Cell-surface glycoproteins of the human REH B-ALL line (1 to 379 of 2278)

REH is a B-cell precursor acute lymphoblastic leukaemia line carrying the ETV6-RUNX1 fusion. Surface glycans on live cells were oxidised with periodate and tagged with biocytin hydrazide, and the tagged proteins were enriched on neutravidin beads for on-bead digestion and label-free mass spectrometry. The work surveys B-ALL surface proteomes for immunotherapy targets.

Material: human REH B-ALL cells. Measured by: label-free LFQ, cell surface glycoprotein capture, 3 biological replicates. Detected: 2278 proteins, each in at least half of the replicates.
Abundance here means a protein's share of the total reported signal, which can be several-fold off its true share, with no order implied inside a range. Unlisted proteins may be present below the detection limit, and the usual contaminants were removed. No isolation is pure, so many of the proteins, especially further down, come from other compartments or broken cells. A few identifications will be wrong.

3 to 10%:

| Gene | Known location |
| --- | --- |
| PTPRC | cell membrane and membrane raft |
| SLC3A2 | apical cell membrane and cell membrane |

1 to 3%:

| Gene name | Known location |
| --- | --- |
| ATP1A1 | cell membrane and basolateral cell membrane |
| ATP1B3 | apical cell membrane and basolateral cell membrane |
| BSG | melanosome and cell membrane |
| CD38 | cell surface and membrane |
| HLA-A | cell membrane and endoplasmic reticulum |
| HLA-DRA | cell membrane and endoplasmic reticulum |
| HLA-DRB1 | cell membrane and endoplasmic reticulum |
| INSR | cell membrane and late endosome |
| ITGA4 | membrane |
| MME | cell membrane |
| PTPRK | cell junction and adherens junction |
| SLC7A5 | apical cell membrane and cell membrane |
| TFRC | cell membrane and melanosome |
| TUBA1B | cytoplasm and cytoskeleton |
| TUBB4B | cytoplasm and cytoskeleton |

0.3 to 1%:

| Gene | Known location |
| --- | --- |
| ABCC1 | cell membrane and basolateral cell membrane |
| ACTG1 | cytoplasm and cytoskeleton |
| CD47 | cell membrane |
| DSG2 | cell membrane and cell junction |
| EEF1A1/EEF1A1P5 | cytoplasm and nucleus |
| FLT3 | membrane and endoplasmic reticulum |
| H4C1 | nucleus and chromosome |
| HLA-B | cell membrane and endoplasmic reticulum |
| HLA-DPA1 | cell membrane and endoplasmic reticulum |
| HLA-DPB1 | cell membrane and endoplasmic reticulum |
| HNRNPU | nucleus and chromosome |
| ICAM2 | membrane and cell projection |
| ITGB1 | cell membrane and cell projection |
| JUP | cell junction and adherens junction |
| NEGR1 | cell membrane |
| NEO1 | cell membrane |
| NPTN | cell membrane and postsynaptic density |
| PLXNB2 | cell membrane |
| PRKDC | nucleus and nucleolus |
| PTK7 | membrane and cell junction |
| PTPRA | cell membrane and cell junction |
| PTPRF | membrane |
| RAN | nucleus and cytoplasm |
| RPL10 | cytoplasm |
| RPS11 | cytoplasm and nucleus |
| RPS2 | cytoplasm and nucleus |
| RPS3 | cytoplasm and nucleus |
| SLC12A7 | cell membrane |
| SLC1A5 | cell membrane and melanosome |
| SLC29A1 | basolateral cell membrane and apical cell membrane |
| SLC38A5 | cell membrane |
| SLC39A10 | cell membrane and apical cell membrane |
| SLC44A2 | cell membrane and mitochondrion |
| SLC4A7 | basolateral cell membrane and apical cell membrane |
| SPN | membrane and cell projection |
| TOP2B | nucleus and nucleolus |
| TUBB | cytoplasm and cytoskeleton |

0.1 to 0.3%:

| Gene name | Known location |
| --- | --- |
| ABCC4 | basolateral cell membrane and apical cell membrane |
| ADAM10 | cell membrane and Golgi |
| ADGRE5 | cell membrane and secreted |
| ALCAM | cell membrane and cell projection |
| ANO6 | cell membrane |
| ANXA6 | cytoplasm and melanosome |
| ATP11C | cell membrane and endoplasmic reticulum |
| ATP1A3 | cell membrane |
| ATP5F1A | mitochondrion and cell membrane |
| B2M | secreted and cell surface |
| CADM4 | membrane |
| CD109 | cell membrane |
| CD19 | cell membrane and membrane raft |
| CD22 | cell membrane |
| CD58 | cell membrane |
| CD59 | cell membrane and secreted |
| CD70 | cell membrane |
| CD99 | membrane |
| CNNM3 | cell membrane |
| CNNM4 | cell membrane |
| CXCR4 | cell membrane and cell junction |
| EFNB1 | cell membrane and membrane raft |
| EFNB2 | cell membrane and cell junction |
| ELFN1 | membrane and cell projection |
| EPHB2 | cell membrane and cell projection |
| EPHB4 | cell membrane |
| F11R | cell junction and tight junction |
| GNAI2 | cytoplasm and cytoskeleton |
| GPC1 | cell membrane and endosome |
| GPC4 | cell membrane and secreted |
| GYPC | cell membrane |
| H2AC20/H2AC18/H2AC14/… | nucleus and chromosome |
| H2BC14/H2BC15/H2BC9/… | nucleus and chromosome |
| H3C15 | nucleus and chromosome |
| HLA-C | cell membrane and endoplasmic reticulum |
| HNRNPH1 | nucleus and nucleoplasm |
| HSP90AB1 | cytoplasm and melanosome |
| HSP90B1 | endoplasmic reticulum and sarcoplasmic reticulum lumen |
| HSPA8 | cytoplasm and melanosome |
| ICAM1 | membrane |
| IGF1R | cell membrane |
| IGSF3 | membrane |
| IGSF8 | cell membrane |
| IL1RAP | cell membrane and secreted |
| IL7R | cell membrane and secreted |
| LAIR1 | cell membrane |
| LGALS9 | cytoplasm and nucleus |
| LRRC8A | cell membrane and lysosome |
| LRRC8C | cell membrane and endoplasmic reticulum |
| LRRC8D | cell membrane and endoplasmic reticulum |
| LY75 | membrane |
| MCM7 | nucleus and chromosome |
| MILR1 | cell membrane |
| MYH9 | cytoplasm and cytoskeleton |
| PARP1 | chromosome and nucleus |
| PCDH9 | cell membrane |
| PDIA3 | endoplasmic reticulum and melanosome |
| PKM | cytoplasm and nucleus |
| PLXNA1 | cell membrane |
| PLXND1 | cell membrane and cell projection |
| PRDX1 | cytoplasm and melanosome |
| PTPRG | membrane |
| RPL13 | cytoplasm |
| RPL17 | cytoplasm |
| RPL21 | cytoplasm and cytosol |
| RPL23 | cytoplasm |
| RPL24 | cytoplasm |
| RPL4 | cytoplasm |
| RPN1 | endoplasmic reticulum and melanosome |
| RPS15A | cytoplasm and nucleus |
| RPS23 | cytoplasm and cytosol |
| RPS27 | cytoplasm and nucleus |
| RPS27A/UBB/UBC | cytoplasm and nucleus |
| RPS3A | cytoplasm and nucleus |
| RPS6 | cytoplasm and nucleus |
| RPS9 | cytoplasm and nucleus |
| RTN4R | cell membrane and membrane raft |
| SCARB1 | cell membrane and membrane |
| SEMA4D | cell membrane |
| SLC12A2 | basolateral cell membrane |
| SLC19A1 | cell membrane and apical cell membrane |
| SLC1A4 | membrane and melanosome |
| SLC25A5 | mitochondrion and membrane |
| SLC25A6 | mitochondrion and membrane |
| SLC2A1 | cell membrane and melanosome |
| SLC30A1 | cell membrane and basolateral cell membrane |
| SLC31A1 | cell membrane and early endosome membrane |
| SLC39A14 | cell membrane and apical cell membrane |
| SLC43A3 | basolateral cell membrane |
| SLC4A2 | apical cell membrane and basolateral cell membrane |
| SLC5A6 | cell membrane and apical cell membrane |
| SLC7A1 | cell membrane |
| SLC7A3 | cell membrane |
| SLC7A6 | cell membrane |
| TENM4 | cell membrane and cell projection |
| TRPV2 | cell membrane and cytoplasm |
| TSPAN14 | cell membrane |
| TUBB8 | cytoplasm and cytoskeleton |
| TUFM | mitochondrion |
| VIM | cytoplasm and cytoskeleton |

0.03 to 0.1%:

| Symbol | Known location |
| --- | --- |
| ABCD3 | peroxisome |
| ACTC1/ACTA1 | cytoplasm and cytoskeleton |
| ADAM17 | cell membrane |
| ATAD3A | mitochondrion |
| ATP2B4 | cell membrane and cell projection |
| ATP5F1B | mitochondrion |
| ATP5F1C | mitochondrion |
| ATP7A | Golgi and cell membrane |
| ATP8A1 | cytoplasmic vesicle and secretory vesicle |
| BAZ1B | nucleus |
| BCAM | cell membrane |
| BST2 | Golgi and cell membrane |
| BTN2A1 | membrane |
| BTN3A3 | cell membrane |
| CAD | cytoplasm and nucleus |
| CAND1 | cytoplasm and nucleus |
| CANX | endoplasmic reticulum and mitochondrion |
| CCT3 | cytoplasm |
| CD151 | cell membrane |
| CD200 | cell membrane |
| CD46 | cytoplasmic vesicle and secretory vesicle |
| CD53 | cell membrane and cell junction |
| CD55 | cell membrane and secreted |
| CD74 | cell membrane and endoplasmic reticulum |
| CD82 | cell membrane and cytoplasmic vesicle |
| CD99L2 | cell membrane and cell junction |
| CDK1 | nucleus and cytoplasm |
| CFL1 | nucleus and cytoplasm |
| CHD4 | nucleus and cytoplasm |
| CLDND1 | cell junction and tight junction |
| CLTC | cytoplasmic vesicle membrane and membrane |
| COPB1 | cytoplasm and Golgi |
| CYBB | cell membrane |
| DAG1 | secreted and extracellular space |
| DDX17 | nucleus and nucleolus |
| DDX21 | nucleus and nucleolus |
| DDX24 | cytoplasm and nucleus |
| DDX39A | nucleus and cytoplasm |
| DDX5 | nucleus and nucleolus |
| DHX15 | nucleus and nucleolus |
| DHX9 | nucleus and nucleoplasm |
| DKC1 | nucleus and nucleolus |
| DSP | cell junction and desmosome |
| DYNC1H1 | cytoplasm and cytoskeleton |
| EEF1G |  |
| EEF2 | cytoplasm and nucleus |
| ELAVL1 | cytoplasm and nucleus |
| EMB | cell membrane and synapse |
| ENG | cell membrane |
| ENO1 | cytoplasm and cell membrane |
| EPRS1 | cytoplasm and cytosol |
| EVI2B | membrane |
| FAM171A2 | membrane |
| FAM234A | membrane |
| FASN | cytoplasm and melanosome |
| FBL | nucleus and nucleolus |
| FGFR1 | cell membrane and nucleus |
| FLVCR1 | cell membrane and mitochondrion |
| FZD2 | membrane and cell membrane |
| GANAB | endoplasmic reticulum and Golgi |
| GAPDH | cytoplasm and cytosol |
| GLUD1/GLUD2 | mitochondrion and endoplasmic reticulum |
| GNB1 |  |
| GTPBP4 | nucleus and nucleolus |
| H1-2 | nucleus and chromosome |
| HLA-G | cell membrane and endoplasmic reticulum |
| HNRNPA1/HNRNPA1L2 | nucleus and cytoplasm |
| HNRNPA2B1 | nucleus and nucleoplasm |
| HNRNPA3 | nucleus |
| HNRNPC | nucleus |
| HNRNPF | nucleus and nucleoplasm |
| HNRNPK | cytoplasm and nucleus |
| HNRNPL | nucleus and nucleoplasm |
| HNRNPM | nucleus and nucleolus |
| HP1BP3 | nucleus and chromosome |
| HSP90AA1 | nucleus and cytoplasm |
| HSPA5 | endoplasmic reticulum and melanosome |
| HSPA9 | mitochondrion and nucleus |
| HSPD1 | mitochondrion |
| HUWE1 | cytoplasm and nucleus |
| HYOU1 | endoplasmic reticulum |
| IARS1 | cytoplasm and cytosol |
| ICAM3 | membrane |
| IDH2 | mitochondrion |
| IMMT | mitochondrion |
| ITGA5 | cell membrane and cell junction |
| KIRREL1 | cell membrane |
| LAMP1 | lysosome and endosome membrane |
| LBR | nucleus and endoplasmic reticulum |
| LDLR | cell membrane and membrane |
| LNPEP | cell membrane and secreted |
| LRPPRC | mitochondrion and nucleus |
| LRRC4B | membrane and presynaptic cell membrane |
| M6PR | lysosome |
| MACROH2A1 | nucleus and chromosome |
| MATR3 | nucleus |
| MCM6 | nucleus and chromosome |
| MFAP3 | cell membrane |
| MFGE8 | membrane and secreted |
| MKI67 | chromosome and nucleus |
| MPZL1 | membrane |
| MT-CO2 | mitochondrion |
| MYBBP1A | cytoplasm and nucleus |
| MYH10 | cell projection and lamellipodium |
| MYO18A | Golgi and cytoplasm |
| MYO1G | cell membrane and cell projection |
| NAT10 | nucleus and nucleolus |
| NCL | nucleus and nucleolus |
| NCSTN | membrane and cytoplasmic vesicle membrane |
| NECTIN2 | cell membrane |
| NOP56 | nucleus and nucleolus |
| NOP58 | nucleus and nucleolus |
| NOTCH1 | cell membrane and late endosome membrane |
| NPM1 | nucleus and nucleolus |
| NUCB1 | Golgi and cytoplasm |
| NUMA1 | nucleus and nucleoplasm |
| NUP210 | nucleus and nuclear pore complex |
| P2RY8 | cell membrane |
| PABPC1/PABPC3 | cytoplasm and stress granule |
| PANX1 | cell membrane and endoplasmic reticulum |
| PCDHGC3 | cell membrane |
| PDGFRB | cell membrane and cytoplasmic vesicle |
| PFKL | cytoplasm |
| PFKP | cytoplasm |
| PGAM5 | mitochondrion |
| PHB1 | mitochondrion and nucleus |
| PHB2 | mitochondrion and cytoplasm |
| PHGDH |  |
| PIEZO1 | endoplasmic reticulum and cell membrane |
| PPIA | cytoplasm and secreted |
| PRNP | cell membrane and Golgi |
| PRPF8 | nucleus |
| RAC2 | cytoplasm |
| RACK1 | cell membrane and cytoplasm |
| RECK | cell membrane |
| RNF149 | membrane |
| RNF213 | cytoplasm and cytosol |
| RPL10A | cytoplasm |
| RPL11 | nucleus and nucleolus |
| RPL13A | cytoplasm |
| RPL18 | cytoplasm and cytosol |
| RPL18A | cytoplasm |
| RPL19 | cytoplasm |
| RPL26 | cytoplasm |
| RPL27 | cytoplasm and cytosol |
| RPL27A | cytoplasm |
| RPL28 | cytoplasm |
| RPL3 | nucleus and nucleolus |
| RPL32 | cytoplasm |
| RPL37A | cytoplasm |
| RPL7 | cytoplasm |
| RPL7A | cytoplasm |
| RPLP0/RPLP0P6 | nucleus and cytoplasm |
| RPLP2 |  |
| RPS14 | cytoplasm and nucleus |
| RPS16 | cytoplasm and nucleus |
| RPS20 | cytoplasm |
| RPS24 | cytoplasm and nucleus |
| RPS26/RPS26P11 | cytoplasm and cytosol |
| RPS8 | cytoplasm and membrane |
| S1PR4 | cell membrane |
| SCARF1 | membrane |
| SDK1 | cell membrane and synapse |
| SF3B1 | nucleus |
| SLC16A1 | cell membrane and basolateral cell membrane |
| SLC20A1 | cell membrane |
| SLC25A3 | mitochondrion |
| SLC26A2 | cell membrane and apical cell membrane |
| SLC38A1 | cell membrane |
| SLC38A2 | cell membrane |
| SLC39A6 | cell membrane and cell projection |
| SLC43A1 | cell membrane and apical cell membrane |
| SLC44A1 | cell membrane and mitochondrion |
| SLC5A3 | apical cell membrane and basolateral cell membrane |
| SLC6A6 | cell membrane |
| SLC9A1 | cell membrane and basolateral cell membrane |
| SMARCA5 | nucleus and chromosome |
| SNRNP200 | nucleus |
| SPINT1 | secreted and cytoplasm |
| SPTAN1 | cytoplasm and cytoskeleton |
| SPTBN1 | cytoplasm and cytoskeleton |
| SSRP1 | nucleus and nucleolus |
| STT3B | endoplasmic reticulum |
| SUPT16H | nucleus and chromosome |
| SYNCRIP | cytoplasm and microsome |
| TCP1 | cytoplasm and cytosol |
| TECR | endoplasmic reticulum |
| TMEM30A | membrane and cell membrane |
| TMEM94 | endoplasmic reticulum |
| TRIM28 | nucleus |
| TSPAN9 | membrane |
| UHRF1 | nucleus |
| UQCRC2 | mitochondrion |
| VDAC2 | mitochondrion and membrane |
| XPO1 | cytoplasm and nucleus |
| XRCC5 | nucleus and nucleolus |
| XRCC6 | nucleus and chromosome |
| YWHAQ | cytoplasm |

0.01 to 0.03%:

| Gene | Known location |
| --- | --- |
| ADGRA3 | membrane |
| ARHGEF2 | cytoplasm and cytoskeleton |
| ATP13A3 | recycling endosome membrane and early endosome membrane |
| CD93 | cell membrane |
| COPA | cytoplasm and Golgi |
| ECH1 | mitochondrion and peroxisome |
| EFTUD2 | nucleus |
| IGF2R | Golgi and endosome membrane |
| KPNB1 | cytoplasm and nucleus |
| LMNB1 | nucleus |
| LRFN1 | membrane and synapse |
| MCM4 | nucleus and chromosome |
| MCM5 | nucleus and chromosome |
| MYL6 |  |
| NRXN2 | presynaptic cell membrane |
| P4HB | endoplasmic reticulum and melanosome |
| PAICS |  |
| PCMT1 | cytoplasm and cytosol |
| PRPF19 | nucleus and nucleoplasm |
| RPL15 | cytoplasm |
| RPL8 | cytoplasm |
| RPN2 | endoplasmic reticulum |
| SFPQ | nucleus and cytoplasm |
| STT3A | endoplasmic reticulum |
| TOP2A | cytoplasm and nucleus |
| TRAP1 | mitochondrion |
| ZNF512 | nucleus |

Neprilysin (MME, CD10), the defining marker of common B-ALL, ranks near the top alongside CD98 (SLC3A2), CD45, basigin, CD38 and HLA class I and II chains. The insulin receptor and several receptor tyrosine phosphatases (PTPRK, PTPRF, PTPRA) are also prominent. Desmoglein-2 and plakoglobin, usually thought of as epithelial junction proteins, are detected here as well.